# Vitis vinifera VIT_09s0002g00340, alanine transaminase

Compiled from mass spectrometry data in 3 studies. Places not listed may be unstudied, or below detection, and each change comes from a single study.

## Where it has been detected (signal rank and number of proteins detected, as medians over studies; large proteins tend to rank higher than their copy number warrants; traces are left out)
berry skin (Vitis vinifera with Vitis labrusca)	no. 120 of 820 (1 study)
berry skin	no. 160 of 1000 (1 study)
berry skin (Vitis vinifera with Vitis berlandieri with Vitis riparia)	no. 260 of 1000 (1 study)
young leaf	no. 680 of 2400 (1 study)
young leaf (Vitis vinifera with Grapevine red blotch virus)	no. 750 of 2400 (1 study)
leaf (Vitis vinifera with Grapevine red blotch virus)	no. 870 of 3000 (1 study)
leaf	no. 910 of 2900 (1 study)
leaf petiole (Vitis vinifera with Grapevine red blotch virus)	no. 1500 of 4000 (1 study)
berry mesocarp	no. 930 of 1400 (1 study)
leaf petiole	no. 2200 of 3900 (1 study)

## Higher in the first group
veraison vs pre-veraison — berry mesocarp of Niagara Rosada grapevine — 3.2-fold (n=3)
post-veraison vs pre-veraison — berry mesocarp of Niagara Rosada grapevine — 4.1-fold (n=3)